Escherichia coli frmB, S-formylglutathione hydrolase FrmB

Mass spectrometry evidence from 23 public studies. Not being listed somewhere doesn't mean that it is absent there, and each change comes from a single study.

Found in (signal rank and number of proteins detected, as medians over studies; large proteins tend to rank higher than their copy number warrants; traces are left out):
- cultured cells (Escherichia coli with Escherichia virus T7) [#1100 of 2700 (1 study)]
- cultured cells [#1200 of 2100 (20 studies, middle half 980 to 1500)]

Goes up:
- lon E240K suppressor vs rnpA49 parent, both at 40 C, in Escherichia coli K-12 MG1655 cultures: 2.1-fold (n=2)
- 5x rnpA49 amplification vs rnpA49 parent, both at 40 C, in Escherichia coli K-12 MG1655 cultures: 2.1-fold (n=2)
- strain LY177 vs strain BW25113, both in glucose, in Escherichia coli cells grown in M9 minimal medium: 1.5-fold (n=3)
- glucose plus casamino acids vs glucose only, strain LY177, in Escherichia coli cells grown in M9 minimal medium: 2-fold (n=3)

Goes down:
- ssrA deletion vs wild type, both with pMW118 vector, in Escherichia coli BW25113 cultures carrying the pMW118 vector: 1.6-fold (n=3)
- aerobic vs anaerobic growth, wild type, in uropathogenic Escherichia coli CFT073 cells grown in MOPS glucose minimal medium: 2.8-fold (n=3)
- aerobic vs anaerobic growth, wild type, in Escherichia coli K-12 MG1655 cells grown in MOPS glucose minimal medium: 1.8-fold (n=3)
- Resc4 expression vs natural metC expression, in soluble fraction of E. coli delta metC cells grown in minimal medium to stationary phase: 2.5-fold (n=3)